Bacteroides thetaiotaomicron N-acetyl-gamma-glutamyl-phosphate reductase (argC)

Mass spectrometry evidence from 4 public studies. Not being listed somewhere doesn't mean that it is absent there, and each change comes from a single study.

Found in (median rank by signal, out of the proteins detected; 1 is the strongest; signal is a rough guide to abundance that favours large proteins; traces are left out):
* cultured cells; #560 of 1900 (4 studies, 390 to 850)
* cultured cells (Bacteroides thetaiotaomicron with Agathobacter rectalis); #780 of 2000 (1 study)

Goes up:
* egg-white protein vs yeast protein as sole carbon source [Bacteroides thetaiotaomicron VPI-5482 cultures in minimal medium]: 1.8× (n=4)